GLYR2 (Glyoxylate/succinic semialdehyde reductase 2, chloroplastic) in Arabidopsis thaliana [F4I907]

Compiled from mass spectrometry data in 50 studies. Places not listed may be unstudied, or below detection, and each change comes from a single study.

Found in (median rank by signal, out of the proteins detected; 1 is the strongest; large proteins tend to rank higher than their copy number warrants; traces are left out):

- leaf  no. 760 of 2600 (14 studies, middle half 650 to 990)
- seedling  no. 940 of 3900 (20 studies, middle half 830 to 1200)
- shoot  no. 960 of 3700 (5 studies, 220 to 1500)
- rosette  no. 940 of 3100 (4 studies, 700 to 1500)
- whole plant  no. 1400 of 4600 (5 studies, 790 to 2100)
- seedling (Arabidopsis thaliana with Actinacidiphila cocklensis)  no. 1100 of 2400 (1 study)
- seed  no. 1700 of 4600 (2 studies, 740 to 2600)
- seedling (Arabidopsis thaliana with Actinacidiphila bryophytorum)  no. 1200 of 2400 (1 study)
- leaf epidermis  no. 2100 of 3700 (1 study)
- leaf epidermis (Arabidopsis thaliana with Fusarium graminearum)  no. 2200 of 3600 (1 study)

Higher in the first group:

- 48 h vs 26 h after imbibition, in seeds of Arabidopsis thaliana Col-0: 8.2-fold (n=3)
- 72 h vs 48 h after imbibition, in seeds of Arabidopsis thaliana Col-0: 1.8-fold (n=3)
- 24 h white light vs 0 h (etiolated), in whole seedlings of Arabidopsis thaliana Col-0 grown 3 days in the dark: 2.7-fold (n=3)
- 48 h white light vs 0 h (etiolated), in whole seedlings of Arabidopsis thaliana Col-0 grown 3 days in the dark: 3.4-fold (n=3)
- 72 h white light vs 0 h (etiolated), in whole seedlings of Arabidopsis thaliana Col-0 grown 3 days in the dark: 2.8-fold (n=3)
- 96 h white light vs 0 h (etiolated), in whole seedlings of Arabidopsis thaliana Col-0 grown 3 days in the dark: 2.5-fold (n=3)
- carbon starvation vs control with carbon, in Arabidopsis thaliana Col-0 plants: 1.6-fold (n=4)

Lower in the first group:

- 150 mM NaCl for 2 days vs untreated, in Col-0, in seedlings of Arabidopsis thaliana Col-0: 1.7-fold (n=3)
- lincomycin vs untreated, in Col-0, in 6-day-old Arabidopsis thaliana Col-0 seedlings: 4.5-fold (n=3)
- lincomycin vs untreated, in gun1-102 mutant, in 6-day-old Arabidopsis thaliana gun1-102 mutant seedlings: 4.4-fold (n=3)

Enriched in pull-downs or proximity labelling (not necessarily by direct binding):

- RGA-TurboID pull-down vs GFP-TurboID control, in streptavidin pull-downs from Arabidopsis thaliana seedlings expressing RGA-TurboID vs streptavidin pull-downs from Arabidopsis thaliana seedlings expressing GFP-TurboID: 2.1-fold (n=3)